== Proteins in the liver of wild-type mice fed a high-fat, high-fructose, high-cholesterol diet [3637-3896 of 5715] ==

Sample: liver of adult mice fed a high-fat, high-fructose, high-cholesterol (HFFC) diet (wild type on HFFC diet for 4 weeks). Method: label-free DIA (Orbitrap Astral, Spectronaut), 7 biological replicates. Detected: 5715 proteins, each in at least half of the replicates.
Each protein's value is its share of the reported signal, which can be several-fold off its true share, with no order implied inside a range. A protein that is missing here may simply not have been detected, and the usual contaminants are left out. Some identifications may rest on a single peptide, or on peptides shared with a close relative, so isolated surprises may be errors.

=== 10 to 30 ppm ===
RIKEN cDNA 2200002D01 gene (2200002D01Rik) [Q9D809]
Uncharacterized protein CXorf58 homolog (A0A5F8MPE6)
ABC-type organic anion transporter ABCA8B (Abca8b) [Q8K440]
Lysophosphatidylserine lipase ABHD12 (Abhd12) [Q99LR1]
Abl interactor 1 (Abi1) [Q8CBW3]
Cytosolic acyl coenzyme A thioester hydrolase (Acot7) [Q91V12]
Long-chain-fatty-acid--CoA ligase 6 (Acsl6) [Q91WC3]
Acylphosphatase-2 (Acyp2) [P56375]
Adhesion G protein-coupled receptor E1 (Adgre1) [Q61549]
Adhesion G protein-coupled receptor E4 (Adgre4) [Q91ZE5]
ATPase family gene 2 protein homolog A (Afg2a) [Q3UMC0]
Alkylglycerol monooxygenase (Agmo) [Q8BS35]
Expressed sequence AI182371 (AI182371) [A2AS37]
A-kinase anchor protein 13 (Akap13) [E9Q394]
Fructose-bisphosphate aldolase C (Aldoc) [P05063]
Alpha-ketoglutarate-dependent dioxygenase alkB homolog 3 (Alkbh3) [Q8K1E6]
Alsin (Als2) [Q920R0]
Angiopoietin-related protein 3 (Angptl3) [Q9R182]
Ankyrin repeat and SAM domain-containing protein 1A (Anks1a) [P59672]
Apolipoprotein L 9b (Apol9b) [Q8C7I4]
Arf-GAP with Rho-GAP domain, ANK repeat and PH domain-containing protein 1 (Arap1) [Q4LDD4]
ADP-ribosylation factor GTPase-activating protein 3 (Arfgap3) [Q9D8S3]
Beta-arrestin-1 (Arrb1) [Q8BWG8]
Cyclic AMP-dependent transcription factor ATF-1 (Atf1) [P81269]
Uncharacterized protein C1orf122 homolog (B1ARW8)
BCL2/adenovirus E1B 19 kDa protein-interacting protein 3 (Bnip3) [O55003]
BCL2/adenovirus E1B 19 kDa protein-interacting protein 3-like (Bnip3l) [Q9Z2F7]
Biorientation of chromosomes in cell division protein 1-like 1 (Bod1l) [E9Q6J5]
eIF5-mimic protein 1 (Bzw2) [Q91VK1]
Glycoprotein-N-acetylgalactosamine 3-beta-galactosyltransferase 1 (C1galt1) [Q9JJ06]
Cathelicidin antimicrobial peptide (Camp) [P51437]
Carnosine N-methyltransferase (Carnmt1) [Q80UY1]
Caspase-9 (Casp9) [Q8C3Q9]
Core-binding factor subunit beta (Cbfb) [Q08024]
Carbonyl reductase [NADPH] 3 (Cbr3) [Q8K354]
Coiled-coil domain-containing protein 127 (Ccdc127) [Q3TC33]
Coiled-coil domain-containing protein 167 (Ccdc167) [Q9D162]
Cyclin-K (Ccnk) [O88874]
Cyclin-dependent kinase 11B (Cdk11b) [P24788]
Cyclin-dependent kinase 9 (Cdk9) [Q99J95]
Cyclin-dependent kinase inhibitor 1B (Cdkn1b) [P46414]
CCAAT/enhancer-binding protein alpha (Cebpa) [P53566]
CCAAT/enhancer-binding protein beta (Cebpb) [P28033]
CUGBP Elav-like family member 1 (Celf1) [P28659]
Charged multivesicular body protein 7 (Chmp7) [Q8R1T1]
Cold-inducible RNA-binding protein (Cirbp) [P60824]
Claudin-1 (Cldn1) [O88551]
Claudin-12 (Cldn12) [Q9ET43]
C-type lectin domain family 2 member D (Clec2d) [Q91V08]
CCR4-NOT transcription complex subunit 10 (Cnot10) [Q8BH15]
Cleavage and polyadenylation specificity factor subunit 2 (Cpsf2) [O35218]
Cleavage and polyadenylation specificity factor subunit 7 (Cpsf7) [Q8BTV2]
Quinone oxidoreductase-like protein 1 (Cryzl1) [Q921W4]
Neuferricin (Cyb5d2) [Q5SSH8]
Dynactin subunit 5 (Dctn5) [Q9QZB9]
DENN domain-containing protein 5B (Dennd5b) [A2RSQ0]
Dystrophin (Dmd) [P11531]
Dihydropyrimidinase-related protein 3 (Dpysl3) [Q62188]
Dr1-associated corepressor (Drap1) [Q9D6N5]
Dynein regulatory complex subunit 7 (Drc7) [Q6V3W6]
Dysbindin (Dtnbp1) [Q91WZ8]
tRNA-dihydrouridine(47) synthase [NAD(P)(+)]-like (Dus3l) [Q91XI1]
Dymeclin (Dym) [Q8CHY3]
Protein EFR3 homolog A (Efr3a) [Q8BG67]
Very long chain fatty acid elongase 5 (Elovl5) [Q8BHI7]
Elongator complex protein 1 (Elp1) [Q7TT37]
Elongator complex protein 3 (Elp3) [Q9CZX0]
Cytosolic endo-beta-N-acetylglucosaminidase (Engase) [Q8BX80]
Ectonucleoside triphosphate diphosphohydrolase 1 (Entpd1) [P55772]
EPM2A-interacting protein 1 (Epm2aip1) [Q8VEH5]
Ergosterol biosynthetic protein 28 homolog (Erg28) [Q9ERY9]
Exocyst complex component 1 (Exoc1) [Q8R3S6]
Exocyst complex component 5 (Exoc5) [Q3TPX4]
Glycosaminoglycan xylosylkinase (Fam20b) [Q8VCS3]
Protein FAM83H (Fam83h) [Q148V8]
Low affinity immunoglobulin gamma Fc region receptor II (Fcgr2) [P08101]
F-BAR domain only protein 2 (Fcho2) [Q3UQN2]
Folylpolyglutamate synthase, mitochondrial (Fpgs) [P48760]
Ferric-chelate reductase 1 (FRRS1) [Q8K385]
Cyclin-G-associated kinase (Gak) [Q99KY4]
Neutral alpha-glucosidase C (Ganc) [Q8BVW0]
Glyceraldehyde-3-phosphate dehydrogenase (Gapdhrt) [S4R1W1]
Guanylate-binding protein 2 (Gbp2) [Q9Z0E6]
Gamma-glutamylaminecyclotransferase (Ggact) [Q923B0]
Glutathione hydrolase 5 proenzyme (Ggt5) [Q9Z2A9]
Glia maturation factor beta (Gmfb) [Q9CQI3]
Progranulin (Grn) [P28798]
GTP-binding protein 1 (Gtpbp1) [O08582]
Interferon-induced very large GTPase 1 (Gvin1) [Q80SU7]
Hepcidin-2 (Hamp2/Hamp) [Q80T19]
HCLS1-associated protein X-1 (Hax1) [O35387]
HEAT repeat-containing protein 3 (Heatr3) [Q8BQM4]
Hexokinase-3 (Hk3) [Q3TRM8]
3 beta-hydroxysteroid dehydrogenase/Delta 5-->4-isomerase type 1 (Hsd3b1) [P24815]
Insulin-like growth factor-binding protein complex acid labile subunit (Igfals) [P70389]
Immunoglobulin kappa chain variable 6-17 (Igkv6-17) [P01633]
Mitochondrial inner membrane protease subunit 2 (Immp2l) [Q8BPT6]
Phosphatidylinositol polyphosphate 5-phosphatase type IV (Inpp5e) [Q9JII1]
Phosphatidylinositide phosphatase SAC2 (Inpp5f) [Q8CDA1]
Inversin (Invs) [O89019]
Inositol-3-phosphate synthase 1 (Isyna1) [Q9JHU9]
KH domain-containing, RNA-binding, signal transduction-associated protein 3 (Khdrbs3) [Q9R226]
Kinesin-like protein KIF14 (Kif14) [L0N7N1]
Kinesin-like protein KIF1C (Kif1c) [O35071]
Keratin, type II cytoskeletal 7 (Krt7) [Q9DCV7]
Kinectin (Ktn1) [Q61595]
LETM1 domain-containing protein 1 (Letmd1) [Q924L1]
Protein lin-7 homolog C (Lin7c) [O88952]
Hormone-sensitive lipase (Lipe) [P54310]
Lipoyl amidotransferase LIPT1, mitochondrial (Lipt1) [Q8VCM4]
U6 snRNA-associated Sm-like protein LSm4 (Lsm4) [Q9QXA5]
Lanosterol synthase (Lss) [Q8BLN5]
E3 ubiquitin-protein ligase listerin (Ltn1) [Q6A009]
Core histone macro-H2A.2 (Macroh2a2) [Q8CCK0]
E3 ubiquitin-protein transferase MAEA (Maea) [Q4VC33]
Microtubule-associated protein 1S (Map1s) [Q8C052]
MAP kinase-activated protein kinase 2 (Mapkapk2) [P49138]
Methyl-CpG-binding domain protein 2 (Mbd2) [Q9Z2E1]
Methionine aminopeptidase 1D, mitochondrial (Metap1d) [Q9CPW9]
Mitochondrial fission factor (Mff) [Q6PCP5]
E3 ubiquitin-protein ligase makorin-2 (Mkrn2) [Q9ERV1]
Molybdopterin synthase catalytic subunit (Mocs2) [Q9Z223]
Mortality factor 4-like protein 1 (Morf4l1) [P60762]
Macrophage-expressed gene 1 protein (Mpeg1) [A1L314]
MORF4 family-associated protein 1 (Mrfap1) [Q9CQL7]
Large ribosomal subunit protein uL10m (Mrpl10) [Q3TBW2]
Large ribosomal subunit protein bL32m (Mrpl32) [Q9DCI9]
Large ribosomal subunit protein mL44 (Mrpl44) [Q9CY73]
Small ribosomal subunit protein mS33 (Mrps33) [Q9D2R8]
Myotubularin-related protein 10 (Mtmr10) [Q7TPM9]
Mitochondrial ubiquitin ligase activator of NFKB 1 (Mul1) [Q8VCM5]
Matrix-remodeling-associated protein 7 (Mxra7) [Q9CZH7]
NAD kinase (Nadk) [P58058]
Neuroblastoma amplified sequence (Nbas) [E9Q411]
Nuclear cap-binding protein subunit 2 (Ncbp2) [Q9CQ49]
NADH dehydrogenase [ubiquinone] 1 alpha subcomplex subunit 11 (Ndufa11) [Q9D8B4]
Nectin-1 (Nectin1) [Q9JKF6]
Nuclear factor NF-kappa-B p105 subunit (Nfkb1) [P25799]
Nuclear transcription factor Y subunit beta (Nfyb) [P63139]
Na(+)/H(+) exchange regulatory cofactor NHE-RF2 (Nherf2) [Q9JHL1]
NHL repeat-containing protein 3 (Nhlrc3) [Q8CCH2]
Nidogen-2 (Nid2) [O88322]
60S ribosomal export protein NMD3 (Nmd3) [Q99L48]
Glucocorticoid receptor (Nr3c1) [P06537]
Nuclear receptor-binding factor 2 (Nrbf2) [Q8VCQ3]
5'-nucleotidase domain-containing protein 1 (Nt5dc1) [Q8C5P5]
NEDD8 ultimate buster 1 (Nub1) [P54729]
ADP-ribose pyrophosphatase, mitochondrial (Nudt9) [Q8BVU5]
Nuclear pore complex protein Nup107 (Nup107) [Q8BH74]
tRNA N6-adenosine threonylcarbamoyltransferase (Osgep) [Q8BWU5]
Oxidoreductase-like domain-containing protein 1 (Oxld1) [Q9CR10]
PALM2-AKAP2 fusion protein (Pakap) [O54931]
Bifunctional 3'-phosphoadenosine 5'-phosphosulfate synthase 1 (Papss1) [Q60967]
Poly(A)-specific ribonuclease PARN (Parn) [Q8VDG3]
PRKC apoptosis WT1 regulator protein (Pawr) [Q925B0]
Protein PET100 homolog, mitochondrial (Pet100) [P0DJE0]
Peroxisome biogenesis factor 10 (Pex10) [B1AUE5]
GPI inositol-deacylase (Pgap1) [Q3UUQ7]
Phosphatidylinositol 4-kinase type 2-alpha (Pi4k2a) [Q2TBE6]
Phosphatidylinositol 3-kinase regulatory subunit alpha (Pik3r1) [P26450]
Cytoplasmic phosphatidylinositol transfer protein 1 (Pitpnc1) [Q8K4R4]
Protein O-glucosyltransferase 1 (Poglut1) [Q8BYB9]
Protoporphyrinogen oxidase (Ppox) [P51175]
Protein phosphatase 1 regulatory subunit 12C (Ppp1r12c) [Q3UMT1]
Protein phosphatase 1 regulatory subunit 37 (Ppp1r37) [Q8BKR5]
Serine/threonine-protein phosphatase 2A catalytic subunit beta isoform (Ppp2cb) [P62715]
Protein phosphatase 3 catalytic subunit alpha (Ppp3ca) [P63328]
Calcineurin subunit B type 1 (Ppp3r1) [Q63810]
Serine/threonine-protein phosphatase 4 regulatory subunit 1 (Ppp4r1) [Q8K2V1]
Serine/threonine-protein phosphatase 4 regulatory subunit 2 (Ppp4r2) [Q0VGB7]
cAMP-dependent protein kinase catalytic subunit alpha (Prkaca) [P05132]
Proteasome assembly chaperone 1 (Psmg1) [Q9JK23]
Phosphoserine phosphatase (Psph) [Q99LS3]
Tyrosine-protein phosphatase non-receptor type 1 (Ptpn1) [P35821]
Receptor-type tyrosine-protein phosphatase F (Ptprf) [A2A8L5]
Paxillin (Pxn) [Q8VI36]
Splicing factor C9orf78 homolog (Q3TQI7)
UPF0449 protein C19orf25 homolog (Q9D7E4)
Rab GTPase-binding effector protein 1 (Rabep1) [O35551]
Rab GTPase-activating protein 1 (Rabgap1) [A2AWA9]
Ras-related protein Rap-2a (Rap2a) [Q80ZJ1]
Ras-interacting protein 1 (Rasip1) [Q3U0S6]
RNA-binding protein 42 (Rbm42) [Q91V81]
E3 ubiquitin-protein ligase RBX1 (Rbx1) [P62878]
Protein RD3 (Rd3) [Q8BRE0]
Retinol dehydrogenase 13 (Rdh13) [Q8CEE7]
Regulator of MON1-CCZ1 complex (Rmc1) [Q8VC42]
E3 ubiquitin-protein ligase RNF5 (Rnf5) [O35445]
Mitochondrial mRNA pseudouridine synthase Rpusd3 (Rpusd3) [Q14AI6]
RUN and FYVE domain-containing protein 1 (Rufy1) [Q8BIJ7]
RUS family member 1 (Rusf1) [Q91W34]
Sec1 family domain-containing protein 2 (Scfd2) [Q8BTY8]
Succinate dehydrogenase assembly factor 1, mitochondrial (Sdhaf1) [Q3U276]
Selenoprotein P (Selenop) [P70274]
Semaphorin-4G (Sema4g) [Q9WUH7]
Corticosteroid-binding globulin (Serpina6) [Q06770]
Splicing factor 3B subunit 4 (Sf3b4) [Q8QZY9]
Splicing factor 3B subunit 5 (Sf3b5) [Q923D4]
Na(+)/dicarboxylate cotransporter 3 (Slc13a3) [Q91Y63]
Mitoferrin-2 (Slc25a28) [Q8R0Z5]
SWI/SNF-related matrix-associated actin-dependent regulator of chromatin subfamily A member 4 (Smarca4) [Q3TKT4]
SWI/SNF-related matrix-associated actin-dependent regulator of chromatin subfamily B member 1 (Smarcb1) [Q9Z0H3]
Structural maintenance of chromosomes protein 3 (Smc3) [Q9CW03]
Single-strand selective monofunctional uracil DNA glycosylase (Smug1) [Q6P5C5]
U2 small nuclear ribonucleoprotein B'' (Snrpb2) [Q9CQI7]
Small nuclear ribonucleoprotein F (Snrpf) [P62307]
Spartin (Spart) [Q8R1X6]
Spastin (Spast) [Q9QYY8]
Beta-galactoside alpha-2,6-sialyltransferase 1 (St6gal1) [Q64685]
Signal transducing adapter molecule 1 (Stam) [P70297]
Signal transducing adapter molecule 2 (Stam2) [O88811]
Striatin-interacting protein 1 (Strip1) [Q8C079]
Striatin (Strn) [O55106]
Syntaxin-18 (Stx18) [Q8VDS8]
Syntaxin-binding protein 6 (Stxbp6) [Q8R3T5]
Nesprin-1 (Syne1) [Q6ZWR6]
RISC-loading complex subunit TARBP2 (Tarbp2) [P97473]
TBC1 domain family member 13 (Tbc1d13) [Q8R3D1]
TBC1 domain family member 17 (Tbc1d17) [Q8BYH7]
TBC1 domain family member 5 (Tbc1d5) [Q80XQ2]
Tubulin-specific chaperone E (Tbce) [Q8CIV8]
Testis development-related protein (Tdrp) [Q8C5P7]
Calcineurin B homologous protein 3 (Tescl) [Q9DAJ7]
Dimethyladenosine transferase 1, mitochondrial (Tfb1m) [Q8JZM0]
Acyl-coenzyme A thioesterase THEM4 (Them4) [Q3UUI3]
tRNA (guanine(6)-N(2))-methyltransferase THUMP3 (Thumpd3) [P97770]
Mitochondrial import inner membrane translocase subunit Tim10 B (Timm10b) [Q9WV96]
Transmembrane 9 superfamily member 3 (Tm9sf3) [Q9ET30]
Transmembrane protease serine 6 (Tmprss6) [Q9DBI0]
TOM1-like protein 2 (Tom1l2) [Q5SRX1]
Mitochondrial import receptor subunit TOM22 homolog (Tomm22) [Q9CPQ3]
EKC/KEOPS complex subunit Tprkb (Tprkb) [Q8QZZ7]
TraB domain-containing protein (Trabd) [Q99JY4]
Tumor necrosis factor receptor type 1-associated DEATH domain protein (Tradd) [Q3U0V2]
Trafficking protein particle complex subunit 12 (Trappc12) [Q8K2L8]
Trafficking protein particle complex subunit 2-like protein (Trappc2l) [Q9JME7]
Thyroid receptor-interacting protein 6 (Trip6) [Q9Z1Y4]
Mitochondrial tRNA-specific 2-thiouridylase 1 (Trmu) [Q9DAT5]
Tetraspanin-4 (Tspan4) [Q9DCK3]
Tetratricopeptide repeat protein 39B (Ttc39b) [Q8BYY4]
Terminal uridylyltransferase 7 (Tut7) [Q5BLK4]
Alpha-taxilin (Txlna) [Q6PAM1]
Thioredoxin domain-containing protein 15 (Txndc15) [Q6P6J9]
Ubiquitin-associated protein 1 (Ubap1) [Q8BH48]
Ubiquitin-conjugating enzyme E2 variant 2 (Ube2v2) [Q9D2M8]
Uridine-cytidine kinase-like 1 (Uckl1) [Q91YL3]
Ubiquitin-conjugating enzyme E2 variant 3 (Uevld) [Q3U1V6]
Ubiquinol-cytochrome c reductase complex assembly factor 4 (Uqcc4) [Q6RUT7]
Ubiquitin carboxyl-terminal hydrolase 39 (Usp39) [Q3TIX9]
Valine--tRNA ligase, mitochondrial (Vars2) [Q3U2A8]
Vacuolar protein sorting-associated protein 33A (Vps33a) [Q9D2N9]
Vacuolar protein sorting-associated protein 4A (Vps4a) [Q8VEJ9]
V-set and immunoglobulin domain containing 4 (Vsig4) [F6TUL9]
WD repeat-containing protein 26 (Wdr26) [Q8C6G8]
Protein YIF1B (Yif1b) [Q9CX30]
Zinc finger CCCH domain-containing protein 14 (Zc3h14) [Q8BJ05]
AN1-type zinc finger protein 2B (Zfand2b) [Q91X58]
Zinc fingers and homeoboxes protein 3 (Zhx3) [Q8C0Q2]
Zinc finger Ran-binding domain-containing protein 2 (Zranb2) [Q9R020]
Centromere/kinetochore protein zw10 homolog (Zw10) [O54692]